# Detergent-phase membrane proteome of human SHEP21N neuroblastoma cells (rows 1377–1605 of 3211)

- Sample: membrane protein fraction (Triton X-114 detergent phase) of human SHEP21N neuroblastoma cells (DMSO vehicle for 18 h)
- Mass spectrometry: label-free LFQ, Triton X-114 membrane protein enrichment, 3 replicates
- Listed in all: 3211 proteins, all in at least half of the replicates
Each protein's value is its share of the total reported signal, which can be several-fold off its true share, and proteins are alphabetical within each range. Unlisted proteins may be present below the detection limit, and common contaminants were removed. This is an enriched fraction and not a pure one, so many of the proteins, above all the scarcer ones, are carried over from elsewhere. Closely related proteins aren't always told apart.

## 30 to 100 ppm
{"symbol": "AAR2", "protein": "Protein AAR2 homolog"}
{"symbol": "ABCB6", "protein": "ATP-binding cassette sub-family B member 6"}
{"symbol": "ABCF3", "protein": "ATP-binding cassette sub-family F member 3"}
{"symbol": "ACP2", "protein": "Lysosomal acid phosphatase"}
{"symbol": "ADRM1", "protein": "Proteasomal ubiquitin receptor ADRM1"}
{"symbol": "AHCY", "protein": "Adenosylhomocysteinase"}
{"symbol": "AIMP2", "protein": "Aminoacyl tRNA synthase complex-interacting multifunctional protein 2"}
{"symbol": "ALDOA", "protein": "Fructose-bisphosphate aldolase A"}
{"symbol": "ALG6", "protein": "Dolichyl pyrophosphate Man9GlcNAc2 alpha-1,3-glucosyltransferase"}
{"symbol": "ANTXR2", "protein": "Anthrax toxin receptor 2"}
{"symbol": "AP2B1", "protein": "AP-2 complex subunit beta"}
{"symbol": "AP2S1", "protein": "AP-2 complex subunit sigma"}
{"symbol": "APH1A", "protein": "Gamma-secretase subunit APH-1A"}
{"symbol": "ARMC6", "protein": "Armadillo repeat-containing protein 6"}
{"symbol": "ARMCX3", "protein": "Armadillo repeat-containing X-linked protein 3"}
{"symbol": "ATG9A", "protein": "Autophagy-related protein 9A"}
{"symbol": "ATP2B1", "protein": "Plasma membrane calcium-transporting ATPase 1"}
{"symbol": "ATP6V0A2", "protein": "V-type proton ATPase 116 kDa subunit a 2"}
{"symbol": "ATRAID", "protein": "All-trans retinoic acid-induced differentiation factor"}
{"symbol": "C1D", "protein": "Nuclear nucleic acid-binding protein C1D"}
{"symbol": "CALU", "protein": "Calumenin"}
{"symbol": "CASP4", "protein": "Caspase-4"}
{"symbol": "CBR1", "protein": "Carbonyl reductase [NADPH] 1"}
{"symbol": "CBX3", "protein": "Chromobox protein homolog 3"}
{"symbol": "CD70", "protein": "CD70 antigen"}
{"symbol": "CDC42EP1", "protein": "Cdc42 effector protein 1"}
{"symbol": "CDK11A", "protein": "Cyclin-dependent kinase 11A"}
{"symbol": "CDS2", "protein": "Phosphatidate cytidylyltransferase 2"}
{"symbol": "CEMIP2", "protein": "Cell surface hyaluronidase CEMIP2"}
{"symbol": "CERS5", "protein": "Ceramide synthase 5"}
{"symbol": "CHD1L", "protein": "Chromodomain-helicase-DNA-binding protein 1-like"}
{"symbol": "CIAO1", "protein": "Probable cytosolic iron-sulfur protein assembly protein CIAO1"}
{"symbol": "CMTM6", "protein": "CKLF-like MARVEL transmembrane domain-containing protein 6"}
{"symbol": "CNN3", "protein": "Calponin-3"}
{"symbol": "CNOT1", "protein": "CCR4-NOT transcription complex subunit 1"}
{"symbol": "CNTNAP1", "protein": "Contactin-associated protein 1"}
{"symbol": "CTNNAL1", "protein": "Alpha-catulin"}
{"symbol": "DARS2", "protein": "Aspartate--tRNA ligase, mitochondrial"}
{"symbol": "DDX20", "protein": "Probable ATP-dependent RNA helicase DDX20"}
{"symbol": "DHRS3", "protein": "Short-chain dehydrogenase/reductase 3"}
{"symbol": "DHRS7B", "protein": "Dehydrogenase/reductase SDR family member 7B"}
{"symbol": "DPAGT1", "protein": "UDP-N-acetylglucosamine--dolichyl-phosphate N-acetylglucosaminephosphotransferase"}
{"symbol": "DPP4", "protein": "Dipeptidyl peptidase 4"}
{"symbol": "DRG1", "protein": "Developmentally-regulated GTP-binding protein 1"}
{"symbol": "DYNC2H1", "protein": "Cytoplasmic dynein 2 heavy chain 1"}
{"symbol": "DYNLL1", "protein": "Dynein light chain 1, cytoplasmic"}
{"symbol": "DYNLT1", "protein": "Dynein light chain Tctex-type 1"}
{"symbol": "EFR3A", "protein": "Protein EFR3 homolog A"}
{"symbol": "EGFR", "protein": "Epidermal growth factor receptor"}
{"symbol": "EIF2B2", "protein": "Translation initiation factor eIF2B subunit beta"}
{"symbol": "EIF3B", "protein": "Eukaryotic translation initiation factor 3 subunit B"}
{"symbol": "EIF3G", "protein": "Eukaryotic translation initiation factor 3 subunit G"}
{"symbol": "EIF3I", "protein": "Eukaryotic translation initiation factor 3 subunit I"}
{"symbol": "EIF4E", "protein": "Eukaryotic translation initiation factor 4E"}
{"symbol": "EIF5A", "protein": "Eukaryotic translation initiation factor 5A-1"}
{"symbol": "ELMO2", "protein": "Engulfment and cell motility protein 2"}
{"symbol": "ENG", "protein": "Endoglin"}
{"symbol": "ERCC6L", "protein": "DNA excision repair protein ERCC-6-like"}
{"symbol": "EXOC6", "protein": "Exocyst complex component 6"}
{"symbol": "EXT2", "protein": "Exostosin-2"}
{"symbol": "F11R", "protein": "Junctional adhesion molecule A"}
{"symbol": "FADS3", "protein": "Fatty acid desaturase 3"}
{"symbol": "FHIP2A", "protein": "FHF complex subunit HOOK interacting protein 2A"}
{"symbol": "FUT8", "protein": "Alpha-(1,6)-fucosyltransferase"}
{"symbol": "GALE", "protein": "UDP-glucose 4-epimerase"}
{"symbol": "GET1", "protein": "Guided entry of tail-anchored proteins factor 1"}
{"symbol": "GGCX", "protein": "Vitamin K-dependent gamma-carboxylase"}
{"symbol": "GIGYF2", "protein": "GRB10-interacting GYF protein 2"}
{"symbol": "GJA1", "protein": "Gap junction alpha-1 protein"}
{"symbol": "GK/GK3", "protein": "Glycerol kinase"}
{"symbol": "GLG1", "protein": "Golgi apparatus protein 1"}
{"symbol": "GMPS", "protein": "GMP synthase [glutamine-hydrolyzing]"}
{"symbol": "GSTM3", "protein": "Glutathione S-transferase Mu 3"}
{"symbol": "GSTP1", "protein": "Glutathione S-transferase P"}
{"symbol": "H1-2/H1-4/H1-3", "protein": "Histone H1.2"}
{"symbol": "HDAC1", "protein": "Histone deacetylase 1"}
{"symbol": "HLA-B", "protein": "HLA class I histocompatibility antigen, B alpha chain"}
{"symbol": "HPS5", "protein": "BLOC-2 complex member HPS5"}
{"symbol": "HSD17B7", "protein": "3-keto-steroid reductase/17-beta-hydroxysteroid dehydrogenase 7"}
{"symbol": "HSDL2", "protein": "Hydroxysteroid dehydrogenase-like protein 2"}
{"symbol": "HSPH1", "protein": "Heat shock protein 105 kDa"}
{"symbol": "ICMT", "protein": "Protein-S-isoprenylcysteine O-methyltransferase"}
{"symbol": "IDH3G", "protein": "Isocitrate dehydrogenase [NAD] subunit gamma, mitochondrial"}
{"symbol": "IKBIP", "protein": "Inhibitor of nuclear factor kappa-B kinase-interacting protein"}
{"symbol": "ILF2", "protein": "Interleukin enhancer-binding factor 2"}
{"symbol": "INTS7", "protein": "Integrator complex subunit 7"}
{"symbol": "IPO13", "protein": "Importin-13"}
{"symbol": "ITGA2", "protein": "Integrin alpha-2"}
{"symbol": "ITGB5", "protein": "Integrin beta-5"}
{"symbol": "KRT18", "protein": "Keratin, type I cytoskeletal 18"}
{"symbol": "KTI12", "protein": "Protein KTI12 homolog"}
{"symbol": "LAMTOR4", "protein": "Ragulator complex protein LAMTOR4"}
{"symbol": "LEMD2", "protein": "LEM domain-containing protein 2"}
{"symbol": "LGALS1", "protein": "Galectin-1"}
{"symbol": "LPIN1", "protein": "Phosphatidate phosphatase LPIN1"}
{"symbol": "MAGEA3", "protein": "Melanoma-associated antigen 3"}
{"symbol": "MAP2K1", "protein": "Dual specificity mitogen-activated protein kinase kinase 1"}
{"symbol": "MAP2K4", "protein": "Dual specificity mitogen-activated protein kinase kinase 4"}
{"symbol": "MCM5", "protein": "DNA replication licensing factor MCM5"}
{"symbol": "MCUB", "protein": "Calcium uniporter regulatory subunit MCUb, mitochondrial"}
{"symbol": "MED24", "protein": "Mediator of RNA polymerase II transcription subunit 24"}
{"symbol": "MGAT5", "protein": "Alpha-1,6-mannosylglycoprotein 6-beta-N-acetylglucosaminyltransferase A"}
{"symbol": "MICB", "protein": "MHC class I polypeptide-related sequence B"}
{"symbol": "MT-CO1", "protein": "Cytochrome c oxidase subunit 1"}
{"symbol": "MT-ND1", "protein": "NADH-ubiquinone oxidoreductase chain 1"}
{"symbol": "MYO19", "protein": "Unconventional myosin-XIX"}
{"symbol": "NCAPH", "protein": "Condensin complex subunit 2"}
{"symbol": "NDUFA12", "protein": "NADH dehydrogenase [ubiquinone] 1 alpha subcomplex subunit 12"}
{"symbol": "NDUFA6", "protein": "NADH dehydrogenase [ubiquinone] 1 alpha subcomplex subunit 6"}
{"symbol": "NDUFAB1", "protein": "Acyl carrier protein, mitochondrial"}
{"symbol": "NDUFB11", "protein": "NADH dehydrogenase [ubiquinone] 1 beta subcomplex subunit 11, mitochondrial"}
{"symbol": "NDUFS7", "protein": "NADH dehydrogenase [ubiquinone] iron-sulfur protein 7, mitochondrial"}
{"symbol": "NELFB", "protein": "Negative elongation factor B"}
{"symbol": "NOC4L", "protein": "Nucleolar complex protein 4 homolog"}
{"symbol": "NOTCH2", "protein": "Neurogenic locus notch homolog protein 2"}
{"symbol": "NPC1", "protein": "NPC intracellular cholesterol transporter 1"}
{"symbol": "NTPCR", "protein": "Cancer-related nucleoside-triphosphatase"}
{"symbol": "NUBP2", "protein": "Cytosolic Fe-S cluster assembly factor NUBP2"}
{"symbol": "NUP153", "protein": "Nuclear pore complex protein Nup153"}
{"symbol": "OGFOD3", "protein": "2-oxoglutarate and iron-dependent oxygenase domain-containing protein 3"}
{"symbol": "OSTC", "protein": "Oligosaccharyltransferase complex subunit OSTC"}
{"symbol": "PABPC1", "protein": "Polyadenylate-binding protein 1"}
{"symbol": "PBK", "protein": "Lymphokine-activated killer T-cell-originated protein kinase"}
{"symbol": "PC", "protein": "Pyruvate carboxylase, mitochondrial"}
{"symbol": "PDE1C", "protein": "Dual specificity calcium/calmodulin-dependent 3',5'-cyclic nucleotide phosphodiesterase 1C"}
{"symbol": "PEX3", "protein": "Peroxisomal biogenesis factor 3"}
{"symbol": "PEX6", "protein": "Peroxisomal ATPase PEX6"}
{"symbol": "PFN2", "protein": "Profilin-2"}
{"symbol": "PMVK", "protein": "Phosphomevalonate kinase"}
{"symbol": "PNPLA2", "protein": "Patatin-like phospholipase domain-containing protein 2"}
{"symbol": "PNPLA6", "protein": "Patatin-like phospholipase domain-containing protein 6"}
{"symbol": "POMK", "protein": "Protein O-mannose kinase"}
{"symbol": "PPM1F", "protein": "Protein phosphatase 1F"}
{"symbol": "PPP2R2A", "protein": "Serine/threonine-protein phosphatase 2A 55 kDa regulatory subunit B alpha isoform"}
{"symbol": "PRAME", "protein": "Melanoma antigen preferentially expressed in tumors"}
{"symbol": "PRIM1", "protein": "DNA primase small subunit"}
{"symbol": "PRXL2A", "protein": "Peroxiredoxin-like 2A"}
{"symbol": "PSMA2", "protein": "Proteasome subunit alpha type-2"}
{"symbol": "PYGL", "protein": "Glycogen phosphorylase, liver form"}
{"symbol": "RAB3D", "protein": "Ras-related protein Rab-3D"}
{"symbol": "RABAC1", "protein": "Prenylated Rab acceptor protein 1"}
{"symbol": "RABL3", "protein": "Rab-like protein 3"}
{"symbol": "RANGAP1", "protein": "Ran GTPase-activating protein 1"}
{"symbol": "RBM26", "protein": "RNA-binding protein 26"}
{"symbol": "REEP4", "protein": "Receptor expression-enhancing protein 4"}
{"symbol": "RETREG3", "protein": "Reticulophagy regulator 3"}
{"symbol": "RFC5", "protein": "Replication factor C subunit 5"}
{"symbol": "RPA1", "protein": "Replication protein A 70 kDa DNA-binding subunit"}
{"symbol": "RPA3", "protein": "Replication protein A 14 kDa subunit"}
{"symbol": "RPL28", "protein": "Large ribosomal subunit protein eL28"}
{"symbol": "RPL35A", "protein": "Large ribosomal subunit protein eL33"}
{"symbol": "RPL36", "protein": "Large ribosomal subunit protein eL36"}
{"symbol": "RPL5", "protein": "Large ribosomal subunit protein uL18"}
{"symbol": "RPS24", "protein": "Small ribosomal subunit protein eS24"}
{"symbol": "RPS27L", "protein": "Ribosomal protein eS27-like"}
{"symbol": "RPS28", "protein": "Small ribosomal subunit protein eS28"}
{"symbol": "SDC2", "protein": "Syndecan-2"}
{"symbol": "SEC13", "protein": "Protein SEC13 homolog"}
{"symbol": "SEC14L1", "protein": "SEC14-like protein 1"}
{"symbol": "SERBP1", "protein": "SERPINE1 mRNA-binding protein 1"}
{"symbol": "SF1", "protein": "Splicing factor 1"}
{"symbol": "SFPQ", "protein": "Splicing factor, proline- and glutamine-rich"}
{"symbol": "SLC12A2", "protein": "Solute carrier family 12 member 2"}
{"symbol": "SLC16A3", "protein": "Monocarboxylate transporter 4"}
{"symbol": "SLC30A5", "protein": "Proton-coupled zinc antiporter SLC30A5"}
{"symbol": "SLC30A6", "protein": "Zinc transporter 6"}
{"symbol": "SLC35F6", "protein": "Solute carrier family 35 member F6"}
{"symbol": "SLC38A2", "protein": "Sodium-coupled neutral amino acid symporter 2"}
{"symbol": "SLC39A10", "protein": "Zinc transporter ZIP10"}
{"symbol": "SLC39A6", "protein": "Zinc transporter ZIP6"}
{"symbol": "SLC44A1", "protein": "Choline transporter-like protein 1"}
{"symbol": "SLC4A7", "protein": "Sodium bicarbonate cotransporter 3"}
{"symbol": "SLC6A6", "protein": "Sodium- and chloride-dependent taurine transporter"}
{"symbol": "SLC9A1", "protein": "Sodium/hydrogen exchanger 1"}
{"symbol": "SMC2", "protein": "Structural maintenance of chromosomes protein 2"}
{"symbol": "SMC4", "protein": "Structural maintenance of chromosomes protein 4"}
{"symbol": "SMIM12", "protein": "Small integral membrane protein 12"}
{"symbol": "SMIM13", "protein": "Small integral membrane protein 13"}
{"symbol": "SMIM26", "protein": "Small integral membrane protein 26"}
{"symbol": "SNX13", "protein": "Sorting nexin-13"}
{"symbol": "SNX14", "protein": "Sorting nexin-14"}
{"symbol": "SNX2", "protein": "Sorting nexin-2"}
{"symbol": "SPNS1", "protein": "Protein spinster homolog 1"}
{"symbol": "SSBP1", "protein": "Single-stranded DNA-binding protein, mitochondrial"}
{"symbol": "STBD1", "protein": "Starch-binding domain-containing protein 1"}
{"symbol": "STK11IP", "protein": "Serine/threonine-protein kinase 11-interacting protein"}
{"symbol": "STK26", "protein": "Serine/threonine-protein kinase 26"}
{"symbol": "STRAP", "protein": "Serine-threonine kinase receptor-associated protein"}
{"symbol": "STX3", "protein": "Syntaxin-3"}
{"symbol": "SUB1", "protein": "Activated RNA polymerase II transcriptional coactivator p15"}
{"symbol": "SULT1A1/SULT1A2", "protein": "Sulfotransferase 1A1"}
{"symbol": "SULT1A4/SULT1A3", "protein": "Sulfotransferase 1A4"}
{"symbol": "TAMM41", "protein": "Phosphatidate cytidylyltransferase, mitochondrial"}
{"symbol": "TIMM17B", "protein": "Mitochondrial import inner membrane translocase subunit Tim17-B"}
{"symbol": "TIMM22", "protein": "Mitochondrial import inner membrane translocase subunit Tim22"}
{"symbol": "TIMM29", "protein": "Mitochondrial import inner membrane translocase subunit Tim29"}
{"symbol": "TMEM128", "protein": "Transmembrane protein 128"}
{"symbol": "TMEM168", "protein": "Transmembrane protein 168"}
{"symbol": "TMEM177", "protein": "Transmembrane protein 177"}
{"symbol": "TMEM242", "protein": "Transmembrane protein 242"}
{"symbol": "TMEM256", "protein": "Transmembrane protein 256"}
{"symbol": "TMEM41A", "protein": "Transmembrane protein 41A"}
{"symbol": "TMEM87A", "protein": "Transmembrane protein 87A"}
{"symbol": "TMT1B", "protein": "Thiol S-methyltransferase TMT1B"}
{"symbol": "TMUB2", "protein": "Transmembrane and ubiquitin-like domain-containing protein 2"}
{"symbol": "TRAM2", "protein": "Translocating chain-associated membrane protein 2"}
{"symbol": "TRAPPC3", "protein": "Trafficking protein particle complex subunit 3"}
{"symbol": "TRIM32", "protein": "E3 ubiquitin-protein ligase TRIM32"}
{"symbol": "TRMT112", "protein": "Multifunctional methyltransferase subunit TRM112-like protein"}
{"symbol": "TTC39C", "protein": "Tetratricopeptide repeat protein 39C"}
{"symbol": "TTC9C", "protein": "Tetratricopeptide repeat protein 9C"}
{"symbol": "TTK", "protein": "Dual specificity protein kinase TTK"}
{"symbol": "TUBB3", "protein": "Tubulin beta-3 chain"}
{"symbol": "TUSC3", "protein": "Dolichyl-diphosphooligosaccharide--protein glycosyltransferase subunit TUSC3"}
{"symbol": "UBE2C", "protein": "Ubiquitin-conjugating enzyme E2 C"}
{"symbol": "UBE2J1", "protein": "Ubiquitin-conjugating enzyme E2 J1"}
{"symbol": "UBQLN2", "protein": "Ubiquilin-2"}
{"symbol": "ULK3", "protein": "Serine/threonine-protein kinase ULK3"}
{"symbol": "USP34", "protein": "Ubiquitin carboxyl-terminal hydrolase 34"}
{"symbol": "UTP6", "protein": "U3 small nucleolar RNA-associated protein 6 homolog"}
{"symbol": "VPS13D", "protein": "Intermembrane lipid transfer protein VPS13D"}
{"symbol": "VPS50", "protein": "Syndetin"}
{"symbol": "VPS52", "protein": "Vacuolar protein sorting-associated protein 52 homolog"}
{"symbol": "VPS53", "protein": "Vacuolar protein sorting-associated protein 53 homolog"}
{"symbol": "VTI1B", "protein": "Vesicle transport through interaction with t-SNAREs homolog 1B"}
{"symbol": "XRCC6", "protein": "X-ray repair cross-complementing protein 6"}
{"symbol": "YIF1A", "protein": "Protein YIF1A"}
{"symbol": "YME1L1", "protein": "ATP-dependent zinc metalloprotease YME1L1"}
{"symbol": "YWHAG", "protein": "14-3-3 protein gamma"}